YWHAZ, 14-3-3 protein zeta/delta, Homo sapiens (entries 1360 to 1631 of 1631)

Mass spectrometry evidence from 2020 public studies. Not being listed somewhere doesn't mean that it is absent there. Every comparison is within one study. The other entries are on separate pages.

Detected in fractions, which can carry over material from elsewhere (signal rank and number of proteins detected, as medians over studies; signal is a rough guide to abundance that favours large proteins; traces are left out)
• HEK293 cells, Sarkosyl-soluble fraction	no. 360 of 3300 (1 study)
• myoblasts, membranes	no. 350 of 3000 (1 study)
• liver, mitochondria	no. 140 of 480 (1 study)
• OE21 cells, culture medium	no. 240 of 1200 (1 study)
• HPDE6-C7 cells, cell-derived extracellular matrix	no. 160 of 570 (1 study)
• HFFF-TERT fibroblasts, cell surface	no. 300 of 1900 (2 studies, 260 to 330)
• HEK293T cells, mitochondria	no. 370 of 2800 (2 studies, 170 to 570)
• lung fibroblasts, extracellular matrix	no. 210 of 850 (1 study)
• lung, extracellular vesicles	no. 320 of 1800 (1 study)
• K562 cells, mitochondria insoluble fraction	no. 400 of 2700 (1 study)
• MRC-5 cells, membranes	no. 340 of 1800 (2 studies, 73 to 600)
• MDA-MB-231 cells, mitochondria	no. 360 of 2100 (1 study)
• kidney tubulointerstitium, cellular fraction	no. 350 of 2000 (1 study)
• HEK293 cells, exported nanoparticle-condensate complexes	no. 400 of 2500 (1 study)
• angular gyrus, Sarkosyl-soluble fraction	no. 530 of 4000 (1 study)
• liver, RIPA-insoluble fraction	no. 330 of 1600 (1 study)
• MM.1S cells, cell surface	no. 450 of 2900 (1 study)
• HL-60 cells, SMA-resistant membranes	no. 310 of 1400 (1 study)
• mammary epithelial cells, ribosomes	no. 250 of 880 (1 study)
• RPE1 cells, DNA-protein cross-links	no. 400 of 2200 (1 study)
• glomerulus, cellular fraction	no. 420 of 2300 (1 study)
• adipocytes, mitochondria	no. 400 of 2000 (1 study)
• liver, low-speed pellet	no. 540 of 3600 (1 study)
• HEK293F cells, microsomes	no. 530 of 3500 (1 study)
• endothelial cells, extracellular vesicles	no. 300 of 1100 (1 study)
• rhabdomyosarcoma cells, membranes	no. 610 of 4500 (1 study)
• lung, insoluble fraction	no. 340 of 1400 (1 study)
• fibroblasts, organelles (Homo sapiens with Murine respirovirus)	no. 750 of 6700 (1 study)
• substantia nigra, synaptosomes	no. 300 of 1100 (1 study)
• foreskin fibroblasts, nucleus	no. 620 of 4500 (1 study)
• U2OS cells, SDS-insoluble fraction	no. 300 of 1000 (1 study)
• AMO-1 cells, cell surface	no. 500 of 2800 (2 studies, 450 to 560)
• placenta, extracellular matrix	no. 310 of 1100 (1 study)
• T47D cells, mitochondria	no. 440 of 2100 (1 study)
• Huh7 cells, polysomes	no. 320 of 1100 (1 study)
• liver, microsomes	no. 620 of 3800 (1 study)
• BV-173 cells, cell surface	no. 510 of 2500 (1 study)
• brain microvessels, microvessels	no. 410 of 1600 (1 study)
• RPE1 cells, chromatin	no. 690 of 4600 (1 study)
• HEK293 cells, polysome fractions 11-20	no. 490 of 2300 (1 study)
• dermal fibroblasts, extracellular matrix	no. 390 of 1400 (1 study)
• cerebrospinal fluid, bead-enriched fraction	no. 410 of 1500 (1 study)
• fibroblasts, organelles	no. 890 of 6700 (1 study)
• HAP1 cells, nucleus	no. 540 of 2400 (1 study)
• SUP-B15 cells, cell surface	no. 540 of 2300 (1 study)
• SEM cells, cell surface	no. 540 of 2400 (1 study)
• A549 cells, nucleus	no. 450 of 1500 (1 study)
• breast fibroblasts, extracellular vesicles	no. 500 of 1900 (1 study)
• TOM-1 cells, cell surface	no. 570 of 2300 (1 study)
• RS4;11 cells, cell surface	no. 610 of 2600 (1 study)
• REH cells, cell surface	no. 570 of 2300 (1 study)
• HEK293F cells, sucrose cushion pellet	no. 540 of 2000 (1 study)
• RPMI 8226 cells, cell surface	no. 610 of 2600 (2 studies, 290 to 920)
• fibroblasts, nucleus (Homo sapiens with Murine respirovirus)	no. 980 of 6600 (1 study)
• BEL-1 cells, cell surface	no. 590 of 2300 (1 study)
• L363 cells, cell surface	no. 690 of 3000 (1 study)
• KBM-7 cells, chromatin	no. 730 of 3200 (1 study)
• myeloma plasma cells, cell surface	no. 580 of 2000 (1 study)
• retinal pigment epithelium, mitochondria-enriched fraction	no. 840 of 4100 (1 study)
• HEK293 cells, chromatin	no. 880 of 4500 (1 study)
• HEK293 cells, polysome fractions 9-10	no. 710 of 2900 (1 study)
• plasma cells, cell surface	no. 810 of 3500 (1 study)
• K562 cells, mitochondria	no. 820 of 3100 (1 study)
• P493-6 cells, membranes	no. 810 of 2700 (1 study)
• angular gyrus, sarkosyl-insoluble fraction	no. 1400 of 7500 (1 study)

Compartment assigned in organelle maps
• cytoplasm	MRC-5 cells, fibroblasts, HCT116 cells
• cytosol	HFFF2 cells, SGBS adipocytes, SGBS preadipocytes, THP-1 cells, HaCaT cells, CFBE41o- cells, A549 cells

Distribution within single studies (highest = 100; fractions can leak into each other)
• HCC1954 cells 100, HCC1937 cells 71, MCF7 cells 71, HCC70 cells 68, down to SK-BR-3 cells 39
• HCC1419 cells 100, HCC1143 cells 59, MCF7 cells 57, HCC38 cells 53, down to CAL-51 cells 31
• cortical neurons 100, neural progenitor cells 49, induced pluripotent stem cells 45
• hepatic stellate cells 100, liver sinusoidal endothelial cells 93, Kupffer cells 91, hepatocytes 24
• BV-173 cells cell surface 100, SUP-B15 cells cell surface 90, REH cells cell surface 74, SEM cells cell surface 71, down to EBV B lymphoblastoid cells cell surface 34
• OCI-AML2 cells 100, MOLM-13 cells 99, KG-1a cells 91, RS4;11 cells 91, down to HL-60 cells 35
• SH-4 cells 100, G-361 cells 74, SK-MEL-1 cells 58, RPMI-7951 cells 55, down to SK-MEL-3 cells 34
• TALL-104 cells 100, ALL-SIL cells 97, TMD5 cells 88, SUP-B15 cells 82, down to PEER cells 35
• AsPC-1 cells 100, PL45 cells 43, Hs 766T cells 39, MIA PaCa-2 cells 31
• Caco-2 cells membranes 100, PNT2 cells membranes 78, SK-BR-3 cells membranes 25
• fractions of trophectoderm stem cells: extracellular vesicles 100, whole 51, nanovesicles 8
• CAL-33 cells 100, SK-N-AS cells 57, Jurkat cells 37, HEK293T cells 33
• HCT116 cells 100, U2OS cells 84, RPE1 cells 70, HEK293T cells 46
• SNU-387 cells 100, PH5CH hepatocytes 90, SNU-182 cells 78, HLE cells 56, down to HepG2 cells 19
• MCF7 cells 100, LPS141 cells 65, SK-MEL-147 cells 52, A431 cells 48, down to K562 cells 27
• Panc 10.05 cells 100, AsPC-1 cells 59, HPAC cells 54, PANC-1 cells 34, down to MIA PaCa-2 cells 27
• PH5CM-LTb1 cells 100, PH5CH-LTm cells 99, SNU-387 cells 81, PH5CH cells 73, down to HepG2 cells 16
• GIN31 cells 100, GIN8 cells 75, GIN28 cells 53, astrocytes 47
• KURAMOCHI cells 100, SK-OV-3 cells 75, NIH:OVCAR-3 cells 71, JHOC-5 cells 68, down to A2780 cells 27
• fractions of neural stem cells: cytosol 100, whole 77, nucleus 40
• fractions of DiFi cells: extracellular vesicles 100, heavy extracellular vesicles 20, non-vesicular fraction 5
• fractions of HEK293T cells: whole 100, microsomes 70, REEP5-positive ER membrane vesicles 42
• fractions of HEK293T cells: whole 100, microsomes 73, SEC61b-positive ER membrane vesicles 32
• fractions of aorta: anion exchange early peak 100, anion exchange late peak 22, whole extract 13
• fractions of aorta: anion exchange late peak 100, whole extract 79, heparin cation exchange peak 29
• fractions of MDA-MB-231 cells: large extracellular vesicles 100, motile vesicles 65, blebbisomes 60, small extracellular vesicles 27

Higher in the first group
• PeS-9 (4 µM, 48 h) vs DMSO vehicle, in human 22Rv1 prostate cancer cells: 1.9-fold (n=3)
• dBET6-resistant vs parental, in human A1847 ovarian cancer cells: 1.6-fold (n=4)
• 24 h after induction vs uninduced, both DMSO vehicle, in chromatin fraction of human BLaER1 cells: 1.7-fold (n=3)
• activated platelet-rich plasma vs platelet-poor plasma, in blood plasma fractions of elderly patients after depletion of abundant proteins: 96-fold (n=32)
• 1 month after liposomal amphotericin B treatment vs active disease before treatment, in plasma-derived extracellular vesicles from patients with visceral leishmaniasis: 2.2-fold (n=3, technical repeats)
• 3 months after liposomal amphotericin B treatment vs active disease before treatment, in plasma-derived extracellular vesicles from patients with visceral leishmaniasis: 2.2-fold (n=3, technical repeats)
• SARS-CoV-2 infection (24 h) vs mock, in human Calu-3 cells: 2.4-fold (n=3)
• complicated lesion vs atheromatous plaque, in human carotid artery tissue: 2.1-fold (n=5)
• TWS119 (7 µmol/L) vs DMSO, in chronically stimulated human primary CD8+ T cells expanded in culture: 1.6-fold (n=3)
• day 25 vs day 0 of differentiation, in human cerebral organoids derived from stem cells: 1.4-fold (n=4)
• day 43 vs day 0 of differentiation, in human cerebral organoids derived from stem cells: 1.9-fold (n=4)
• day 70 vs day 0 of differentiation, in human cerebral organoids derived from stem cells: 2.4-fold (n=4)
• day 120 vs day 0 of differentiation, in human cerebral organoids derived from stem cells: 2.5-fold (n=4)
• 0.1% blood spike-in vs no blood, in cerebrospinal fluid from human donors: 4.8-fold (n=4)
• 1% blood spike-in vs no blood, in cerebrospinal fluid from human donors: 13-fold (n=4)
• subarachnoid hemorrhage vs control, in cerebrospinal fluid from human patients: 2.1-fold (n=4)
• Alzheimer's disease vs control, in human cerebrospinal fluid: 1.9-fold (n=15)
• neurons vs neural progenitor cells, in cortical neurons differentiated from human induced pluripotent stem cells vs neural progenitor cells differentiated from human induced pluripotent stem cells: 2-fold (n=6)
• cortical organoids (IDMA medium) vs undifferentiated iPSCs, in 10-week cortical organoids differentiated from human induced pluripotent stem cells vs human induced pluripotent stem cells (UCLiOO017-A-1 line): 2.9-fold (n=3)
• embryoid bodies vs iPSCs, in embryoid bodies differentiated from human hi12 iPSCs vs human hi12 induced pluripotent stem cells: 1.3-fold (n=3)
• embryoid body differentiation vs undifferentiated stem cells, in embryoid bodies differentiated from human HS980 embryonic stem cells vs human HS980 embryonic stem cells: 1.4-fold (n=3)
• neoplastic parenchyma vs histologically healthy acinar parenchyma, in microdissected parenchymal regions of pancreas from pancreatic ductal adenocarcinoma patients: 2.3-fold (n=9)
• CSC-enriched spheroids in serum-free 3D culture vs adherent parental cells in serum-containing medium, in human HCT116 colorectal cancer cells: 2-fold (n=3)
• MG132 vs DMSO in cysteine-free medium, in human HEK293T cells: 1.6-fold (n=4)
• MLN4924 vs DMSO in cysteine-free medium, in human HEK293T cells: 1.6-fold (n=4)
• LYSET knockout vs wild type, in lysosomes purified from human HEK293T cells: 2.5-fold (n=3)
• HNF4A DNA-binding domain deletion vs wild type, at day 16, in immature hepatocytes (day 16 of differentiation) derived from human embryonic stem cells: 2-fold (n=4)
• two weeks vs one week in culture, untreated, in 3D spheroids of primary human hepatocytes: 1.5-fold (n=3)
• sodium butyrate plus IL-5 (5 days) vs undifferentiated, in human HL-60 clone 15 cells: 1.5-fold (n=4)
• 25 µM mitragynine (24 h) vs DMSO vehicle, in human HT-29 colorectal adenocarcinoma cells: 1.6-fold (n=5)
• 5 uM alpha-amanitin (24 h) vs DMSO control, in secretome (conditioned medium) of human Huh-7 cells: 1.4-fold (n=2)
• day 7 vs day 0 of differentiation, in human imBMEP-A immortalized bone marrow erythroid progenitor cells: 1.9-fold (n=8)
• day 1 vs day 0 of neuronal differentiation, in H9 human embryonic stem cells differentiating into induced neurons by NGN2 induction: 1.4-fold (n=2)
• day 2 vs day 0 of neuronal differentiation, in H9 human embryonic stem cells differentiating into induced neurons by NGN2 induction: 1.8-fold (n=2)
• day 4 vs day 0 of neuronal differentiation, in H9 human embryonic stem cells differentiating into induced neurons by NGN2 induction: 2-fold (n=2)
• day 6 vs day 0 of neuronal differentiation, in H9 human embryonic stem cells differentiating into induced neurons by NGN2 induction: 1.5-fold (n=2); this study has 3 more such comparisons
• 9 days of differentiation vs undifferentiated iPSCs, in human iPSC-derived NGN2-induced glial-free excitatory neurons (igNeurons) differentiated from iPSCs: 3-fold (n=3)
• day 40 neurons vs undifferentiated iPSCs, in human iPSC-derived NGN2-induced glial-free excitatory neurons (igNeurons) differentiated from iPSCs: 3.2-fold (n=3)
• day 7 of neuronal induction vs undifferentiated iPSCs, in human iPSC-derived cells carrying doxycycline-inducible NGN2, cultured feeder-free: 1.9-fold (n=3)
• iPSC-derived endothelial cells (day 21) vs undifferentiated iPSCs, in human iPSC-derived endothelial cells vs human induced pluripotent stem cells: 2-fold (n=3)
• day 17 of differentiation vs day 0, in human induced pluripotent stem cells differentiated into keratinocytes in culture: 2-fold (n=5)
• day 7 of neuronal differentiation vs undifferentiated iPSCs, in human KOLF2.1J iPSCs differentiated into neurons in culture: 1.5-fold (n=5)
• day 10 of neuronal differentiation vs undifferentiated iPSCs, in human KOLF2.1J iPSCs differentiated into neurons in culture: 2.3-fold (n=5)
• day 14 of neuronal differentiation vs undifferentiated iPSCs, in human KOLF2.1J iPSCs differentiated into neurons in culture: 2.8-fold (n=5)
• day 21 of neuronal differentiation vs undifferentiated iPSCs, in human KOLF2.1J iPSCs differentiated into neurons in culture: 2.3-fold (n=5)
• day 28 of neuronal differentiation vs undifferentiated iPSCs, in human KOLF2.1J iPSCs differentiated into neurons in culture: 2.2-fold (n=5)
• apical-out suspension culture vs Matrigel culture, both in differentiation medium for 6 days, in human jejunal enteroids derived from adult stem cells: 1.7-fold (n=4)
• ATP6V1E1 knockdown vs non-targeting control, in lysosomes isolated by Lyso-IP from human K562 CRISPRi cells (total lysosomal extract): 1.4-fold (n=3)
• lymphocyte-rich hepatocellular carcinoma vs adjacent normal tissue, in formalin-fixed paraffin-embedded liver tissue from patients with hepatocellular carcinoma: 2-fold (n=13)
• severe alcohol-related hepatitis vs healthy liver, in RIPA-soluble protein fraction of human liver tissue: 2.3-fold (n=11)
• alcohol-related cirrhosis vs healthy liver, in RIPA-soluble protein fraction of human liver tissue: 2.1-fold (n=11)
• severe alcohol-related hepatitis vs healthy liver, in RIPA-insoluble protein fraction of human liver tissue: 2.1-fold (n=11)
• 10 nM R1881 vs ethanol vehicle, in human LNCaP cells grown in charcoal-stripped serum medium: 1.7-fold (n=3)
• day 15 of differentiation vs day 0, wild type, in human LUHMES cells differentiated towards neurons in culture: 2.7-fold (n=3)
• CL1-5 cell line vs CL1-0 cell line, in membrane proteins from human lung adenocarcinoma cell lines: 2.5-fold (n=3)
• long-term estrogen-deprived (LTED) vs parental, both serum-starved and unstimulated, in human MCF7 breast cancer cells: 1.8-fold (n=3)
• long-term estrogen-deprived (LTED) cells in their own estrogen-free medium vs parental cells in normal medium, in human MCF7 breast cancer cells: 1.9-fold (n=3)
• long-term estrogen deprivation vs parental regular medium, in human MCF7 breast cancer cells: 1.8-fold (n=3)
• palbociclib (7 days) vs DMSO, in serum-free culture medium of human MDA-MB-231 breast cancer cells: 1.4-fold (n=3)
• PMA vs untreated, in human MO3.13 oligodendroglial cell line: 1.6-fold (n=3)
• day 21 neural stem cells vs day 0 iPSCs, in 3D neural stem cell spheroids derived from human SBAD2 iPSCs by neural induction vs human SBAD2 induced pluripotent stem cells: 1.5-fold (n=5)
• acinar cell carcinoma vs normal, in formalin-fixed paraffin-embedded pancreas tissue from people: 1.8-fold (n=9)
• pancreatoblastoma vs normal, in formalin-fixed paraffin-embedded pancreas tissue from people: 1.9-fold (n=9)
• pancreatic ductal adenocarcinoma vs normal, in formalin-fixed paraffin-embedded pancreas tissue from people: 2.9-fold (n=9)
• day 8 vs day 0 of neuronal induction, 2D culture, in human ReNcell neural stem cells differentiated into neurons: 1.3-fold (n=2)
• day 18 vs day 0 of neuronal induction, 2D culture, in human ReNcell neural stem cells differentiated into neurons: 1.3-fold (n=2)
• formic acid vs water resuspension of the pellet, in proteinase K-resistant amyloid-enriched pellet from human RT4 bladder cancer cells: 8-fold (n=3)
• postoperative leakage vs no leakage, day 3 after surgery, in postoperative abdominal drain fluid from patients after pancreatic surgery: 1.6-fold (n=14)
• PMA-differentiated M0 macrophages vs undifferentiated THP-1 monocytes, in PMA-differentiated human THP-1 macrophages vs human THP-1 cells: 1.7-fold (n=3)
• prostratin vs untreated, in human U1 promonocytic cells latently infected with HIV-1: 1.3-fold (n=3)
• U266 EVs vs MM.1s EVs, in extracellular vesicles from human U266 multiple myeloma cells vs extracellular vesicles from human MM.1s multiple myeloma cells: 2-fold (n=3)
• H2O2 (20 min) vs untreated, in chromatin fraction of human U2OS cells: 1.5-fold (n=4)
• H2O2 (60 min) vs untreated, in chromatin fraction of human U2OS cells: 1.9-fold (n=4)

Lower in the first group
• TYW2 knockout vs wild type, in human A375 melanoma cells: 1.8-fold (n=6)
• EBV infection (4 days) vs uninfected, in primary B cells isolated from human peripheral blood and cultured: 2.3-fold (n=3)
• EBV infection (7 days) vs uninfected, in primary B cells isolated from human peripheral blood and cultured: 2.9-fold (n=3)
• EBV infection (14 days) vs uninfected, in primary B cells isolated from human peripheral blood and cultured: 3.1-fold (n=3)
• EBV infection (28 days) vs uninfected, in primary B cells isolated from human peripheral blood and cultured: 3.2-fold (n=3)
• COVID-19 pneumonia vs healthy donors, in Top14 abundant-protein-depleted blood plasma from adult humans: 2.2-fold (n=10)
• 4 months after COVID-19 vs acute phase, in serum from human adults depleted of abundant proteins: 1.7-fold (n=16)
• adipogenic differentiation (14 days) vs undifferentiated, in human bone marrow-derived mesenchymal stromal cells expanded in culture: 2.1-fold (n=5)
• bone marrow (immature) reticulocytes vs circulating reticulocytes, in human bone marrow reticulocytes vs human circulating reticulocytes isolated from peripheral blood: 1.8-fold (n=4)
• 96 h after BCR stimulation vs before stimulation, in primary chronic lymphocytic leukemia B cells from peripheral blood of patients, cultured ex vivo: 1.6-fold (n=6)
• wild-type anastellin (30 µM, 24 h) vs untreated, in conditioned basal media from primary human coronary artery smooth muscle cells: 2.8-fold (n=3)
• P2 + P5 peptides vs untreated, in secreted proteins in serum-free culture supernatant of primary human dermal fibroblasts: 2.7-fold (n=3)
• Alzheimer's disease (Braak 4-6) vs non-demented controls (Braak 0-3), in frontal cortex tissue homogenates from human donors: 2.1-fold (n=30)
• cerebral amyloid angiopathy vs non-demented controls (Braak 0-3), in frontal cortex tissue homogenates from human donors: 1.7-fold (n=5)
• HCMV infection (72 h) vs mock, in wild-type cells, in human HFF-1 foreskin fibroblasts: 1.5-fold (n=4)
• MG132 (from 2 h after infection) vs no MG132, in vaccinia virus infection at 12 h, in human HFFF-TERT fibroblasts: 1.3-fold (n=3)
• Torin2 (24 h) vs DMSO, in human HMC3 microglial cells: 1.5-fold (n=3)
• miR-940 overexpression vs control pre-miR transfection, in human HT-1080 fibrosarcoma cells: 1.6-fold (n=4)
• poliovirus (4 h) vs mock, in polysomes isolated from human Huh7 cells: 4.1-fold (n=3)
• aneurysm tissue without thrombus vs control aorta, in infrarenal abdominal aorta tissue from human adults: 1.7-fold (n=5)
• JC polyomavirus infection (day 14) vs mock infection, in small extracellular vesicles from the supernatant of human iPSC-derived astrocytes: 1.5-fold (n=4)
• day 7 of differentiation vs day 0 iPSCs, in human Ff-I01 iPSCs differentiated into hepatocyte-like cells in 2D culture: 1.5-fold (n=3)
• day 11 of differentiation vs day 0 iPSCs, in human Ff-I01 iPSCs differentiated into hepatocyte-like cells in 2D culture: 1.5-fold (n=3)
• day 13 of differentiation vs day 0 iPSCs, in human Ff-I01 iPSCs differentiated into hepatocyte-like cells in 2D culture: 1.7-fold (n=3)
• day 17 of differentiation vs day 0 iPSCs, in human Ff-I01 iPSCs differentiated into hepatocyte-like cells in 2D culture: 3-fold (n=2)
• day 21 of differentiation vs day 0 iPSCs, in human Ff-I01 iPSCs differentiated into hepatocyte-like cells in 2D culture: 1.5-fold (n=3)
• differentiation day 4 (96 h) vs proliferating myoblasts (day -1), in immortalized human KM155C25 skeletal muscle satellite cells: 1.4-fold (n=3)
• hepatocellular carcinoma vs intrahepatic cholangiocarcinoma on normal liver, in fresh-frozen tumour tissue from patients with liver or bile duct cancers: 2.4-fold (n=6)
• LNCaP prostate cancer cells vs benign RWPE-1 cells, both in MEM, in human LNCaP prostate cancer cells vs human RWPE-1 benign prostate epithelial cells: 1.9-fold (n=3)
• SHP099 vs DMSO, in conditioned medium of human pancreatic stellate cells: 1.6-fold (n=3)
• 500 nM brequinar (7 days) vs DMSO, in human PaTu-8902 pancreatic cancer cells: 1.5-fold (n=3)
• blood frozen at -80 °C for 21 days vs fresh, ghosts, in hemoglobin-depleted erythrocyte ghosts from human donor blood: 14-fold (n=3)
• blood frozen at -80 °C for 21 days vs fresh, extruded vesicles, in erythrocyte membrane vesicles extruded from ghosts of human donor erythrocytes: 10-fold (n=3)
• blood frozen at -80 °C for 21 days vs fresh, ultracentrifuged vesicles, in erythrocyte membrane vesicles from human donor erythrocytes, purified by ultracentrifugation on a citrate cushion: 8.3-fold (n=3)
• oxaliplatin vs untreated, both with scramble siRNA, in human SW620 colorectal cancer cells: 2.5-fold (n=3)
• oxaliplatin vs untreated, both with OGT knockdown, in human SW620 colorectal cancer cells: 1.6-fold (n=3)
• miR-4693-5p mimic transfection vs negative control miRNA transfection, in rheumatoid arthritis synovial fibroblasts (RAFLS) from human synovium: 1.8-fold (n=3)
• chronic vs acute stimulation at day 6, in in vitro stimulated primary human T cells: 2.1-fold (n=3)
• chronic vs acute stimulation at day 8, in in vitro stimulated primary human T cells: 2-fold (n=3)
• Sjögren's syndrome dry eye vs healthy subjects, in tear fluid collected on Schirmer strips from human adults: 4.5-fold (n=6)

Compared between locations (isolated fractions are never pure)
• adipocyte-fraction EVs vs stromal vascular fraction EVs, in Homo sapiens extracellular vesicles: 2.6-fold lower (n=11)
• primary adipocytes vs stromal vascular fraction, in Homo sapiens: 1.9-fold higher (n=7)
• anion exchange late peak vs protein extract, in guanidine-HCl extracts of thoracic aortic aneurysm tissue from patients: 1.5-fold higher (n=3)
• anion exchange early peak vs protein extract, in guanidine-HCl extracts of thoracic aortic aneurysm tissue from patients: 6.3-fold higher (n=3)
• anion exchange late peak vs early peak, in guanidine-HCl extracts of thoracic aortic aneurysm tissue from patients: 3.9-fold lower (n=3)
• heparin cation exchange peak vs protein extract, in guanidine-HCl extracts of thoracic aortic aneurysm tissue from patients: 2.8-fold lower (n=4)
• EV-rich SEC fraction vs bulk protein SEC fraction, in Homo sapiens ascites: 15-fold higher (n=12)
• CAF secretome vs colorectal cancer cell secretome, in Homo sapiens culture medium: 1.4-fold lower (n=9)
• P1 subpopulation vs unfractionated bulk sEVs, in Homo sapiens cardiac progenitor cells extracellular vesicles: 2.1-fold higher (n=4)
• P2 subpopulation vs unfractionated bulk sEVs, in Homo sapiens cardiac progenitor cells extracellular vesicles: 2-fold lower (n=4)
• P1 vs P2 subpopulation, in small extracellular vesicles from human cardiac progenitor cell cultures, SEC-separated: 4.5-fold higher (n=4)
• P3 vs P2 subpopulation, in small extracellular vesicles from human cardiac progenitor cell cultures, SEC-separated: 2.2-fold higher (n=4)
• nucleus vs cytosol, resting cells, in Homo sapiens CD4+ T cells: 5.8-fold lower (n=3)
• membrane/organelle fraction vs cytosol, resting cells, in Homo sapiens CD4+ T cells: 3.3-fold lower (n=3)
• DCX-YFP high vs DCX-YFP negative cells, time point 1, in FACS-sorted cells from human cerebral organoids carrying a DCX-YFP reporter: 1.9-fold higher (n=3)
• nucleus vs cytoplasm in mock-infected cells, in Homo sapiens cultured cells: 2.1-fold lower (n=4)
• dermal interstitial fluid vs blood plasma, in Homo sapiens: 5.3-fold higher (n=5)
• supermeres vs extracellular vesicle pellet, 2D culture, in conditioned medium of human DiFi colorectal cancer cells: 3.3-fold higher (n=3)
• supermeres vs extracellular vesicle pellet, 3D culture, in conditioned medium of human DiFi colorectal cancer cells: 2.5-fold higher (n=3)
• heavy EVs vs small EVs, in conditioned medium of human DiFi colorectal cancer cells grown in a 3D hollow-fiber bioreactor: 2.4-fold lower (n=4)
• non-vesicular fraction vs small EVs, in conditioned medium of human DiFi colorectal cancer cells grown in a 3D hollow-fiber bioreactor: 29-fold lower (n=4)
• nuclear vs cytoplasmic fraction, mock-infected, in Homo sapiens foreskin fibroblasts: 5.7-fold lower (n=3)
• tumor cell regions vs cancer-associated fibroblast regions, in Homo sapiens: 1.8-fold higher (n=3)
• nuclear fraction vs cytoplasmic fraction, in Homo sapiens HEK293F cells: 3.7-fold lower (n=4)
• microsomes vs cell lysate, in human HEK293T cells expressing cleavable epitope-tagged REEP5: 1.5-fold lower (n=3)
• hepatic stellate cells vs hepatocytes, in Homo sapiens: 4.3-fold higher (n=3)
• HepG2 cells vs PH5CH hepatocytes, in Homo sapiens: 4.6-fold lower (n=3)
• HT-29 cells vs iPSCs, in Homo sapiens: 1.6-fold higher (n=3)
• 100,000 g pellet vs 10,000 g pellet, in extracellular vesicles from conditioned medium of human Jurkat cells: 1.8-fold higher (n=3)
• KURAMOCHI vs OVSAHO cells, in Homo sapiens: 1.9-fold higher (n=6)
• KURAMOCHI vs CAOV3 cells, in Homo sapiens: 2.5-fold higher (n=6)
• liver sinusoidal endothelial cells vs hepatocytes, in Homo sapiens: 3.8-fold higher (n=3)
• low-density vs normal-density neutrophils, both from G-CSF-treated donors, in Homo sapiens: 1.8-fold lower (n=6)
• MCF-7 vs HEK293 cells, in Homo sapiens: 3.3-fold higher (n=3)
• MoVes vs small EVs, in extracellular vesicles from human MDA-MB-231 breast cancer cells: 2.5-fold higher (n=3)
• monocytes vs CD8+ T cells, in Homo sapiens: 1.9-fold lower (n=4)
• extracellular vesicle fraction vs soluble factor fraction, in serum-free conditioned medium of human MRC5 lung fibroblasts: 7.3-fold lower (n=5)
• nucleus vs whole cell input, in human neural stem cells: 1.9-fold lower (n=4)
• nucleus vs cytosol, in human neural stem cells: 2.5-fold lower (n=4)
• hSYN1::dTomato+ neurons vs SOX2::EGFP+ progenitors at day 40, in Homo sapiens: 1.4-fold higher (n=3)
• hSYN1::dTomato+ neurons vs SOX2::EGFP+ progenitors at day 60, in Homo sapiens: 1.5-fold higher (n=3)
• hSYN1::dTomato+ neurons vs SOX2::EGFP+ progenitors at day 90, in Homo sapiens: 1.5-fold higher (n=3)
• hSYN1::dTomato+ neurons vs SOX2::EGFP+ progenitors at day 120, in Homo sapiens: 1.7-fold higher (n=3)
• large EVs vs small EVs, both from non-demented controls, in Homo sapiens prefrontal cortex: 2.2-fold higher (n=3, technical repeats)
• red blood cells vs dermal interstitial fluid, in Homo sapiens: 2.1-fold lower (n=5)
• type II vs type I fibers, before training, in Homo sapiens skeletal muscle: 1.6-fold lower (n=12)
• fast-twitch vs slow-twitch fibers, before training, in Homo sapiens skeletal muscle fibers: 1.6-fold lower (n=5)
• small extracellular vesicles vs cell lysate, in human SW480 colorectal cancer cells: 2.9-fold higher (n=3)
• large extracellular vesicles vs cell lysate, in human SW480 colorectal cancer cells: 3.2-fold higher (n=3)
• small extracellular vesicles vs cell lysate, in human SW620 colorectal cancer cells: 2.8-fold higher (n=3)
• large extracellular vesicles vs cell lysate, in human SW620 colorectal cancer cells: 3.2-fold higher (n=3)
• synovial fluid vs blood plasma, in Homo sapiens: 2.8-fold higher (n=9)
• extruded nanovesicles vs whole cell lysate, in Homo sapiens trophectoderm stem cells: 7.5-fold lower (n=5)
• extracellular vesicles vs whole cell lysate, in Homo sapiens trophectoderm stem cells: 2.1-fold higher (n=6)
• purified myelin vs white matter homogenate, in Homo sapiens white matter: 4-fold lower (n=2)

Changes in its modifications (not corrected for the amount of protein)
• K9 acetylation (P63104): HDAC3 knockout with catalytically inactive HDAC3 vs wild type, in human HAP1 cells: 1.3-fold higher (n=3)
• S110 phosphorylation (P63104): 10% serum (10 min) vs untreated, in human cardiac myocytes (HCM) in culture: 1.9-fold lower (n=4)
• S207 phosphorylation (P63104): MRTX1257 (24 h) vs DMSO, in human MIA PaCa-2 pancreatic cancer cells: 2.6-fold higher (n=4)
• S207 phosphorylation (P63104): SCF (8 min) vs untreated, in human skin-derived mast cells cultured from skin: 2.8-fold higher (n=3)
• S207 phosphorylation (P63104): SCF (8 min) vs untreated, in human skin-derived mast cells cultured from foreskin tissue: 2.8-fold higher (n=3)
• S210 phosphorylation (P63104): Salmonella infection (30 min) vs uninfected, in human HCT116 cells: 8.2-fold higher (n=3)
• S210 phosphorylation (P63104): Salmonella infection (2 h) vs uninfected, in human HCT116 cells: 8.3-fold higher (n=3)
• S45 phosphorylation (P63104): hypoxia and glucose deprivation vs normoxia and glucose-replete, in human 5637 bladder cancer cells: 2.8-fold higher (n=3)
• T205 phosphorylation (P63104): MRTX1257 (24 h) vs DMSO, in human MIA PaCa-2 pancreatic cancer cells: 2.3-fold higher (n=4)
• Y128 phosphotyrosine (P63104): CRP-XL (10 µg/ml, 5 min) vs resting, in washed blood platelets from healthy adult volunteers: 2.9-fold lower (n=5)